# RH16, DEAD-box ATP-dependent RNA helicase 16, Arabidopsis thaliana

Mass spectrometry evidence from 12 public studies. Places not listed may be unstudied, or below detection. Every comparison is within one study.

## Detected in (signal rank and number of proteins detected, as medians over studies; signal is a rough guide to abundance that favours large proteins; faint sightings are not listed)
- mature pollen | #2600 of 3700 (1 study)
- cell suspension culture | #3000 of 4800 (1 study)
- cultured cells | #3200 of 5100 (2 studies, 1800 to 4600)
- seedling | #3500 of 5800 (1 study)
- root | #4200 of 7800 (2 studies, 3900 to 4400)
- whole plant | #6800 of 10000 (1 study)

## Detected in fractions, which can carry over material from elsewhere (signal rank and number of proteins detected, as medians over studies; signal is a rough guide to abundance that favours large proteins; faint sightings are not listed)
- cell suspension culture, soluble fraction | #1700 of 6000 (1 study)

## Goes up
- Arabidopsis thaliana suspension cell cultures; phosphate vs phosphate-starved: 2.7× (n=4)
- Arabidopsis thaliana suspension cell cultures; phosphite vs phosphate-starved: 1.9× (n=4)
- seeds of Arabidopsis thaliana accession Cvi-0; imbibed (48 h) vs after-ripened seeds, monosomal fraction: 2.7× (n=3)

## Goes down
- seeds of Arabidopsis thaliana accession Cvi-0 vs seeds of Arabidopsis thaliana accession Col-0; Cvi-0 vs Col-0, imbibed seeds, monosomal fraction: 2.6× (n=3)

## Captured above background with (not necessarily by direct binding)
- anti-FLAG immunoprecipitates from crosslinked nuclei of Arabidopsis thaliana seedlings; VRN1-FLAG line #37 IP vs IP in wild type without the transgene: 7.9× (n=2)
- GFP-trap pull-downs from nuclei of Arabidopsis thaliana shoot tissue; AP1 pull-down vs YFP alone: quantified only in AP1 bait (n=3)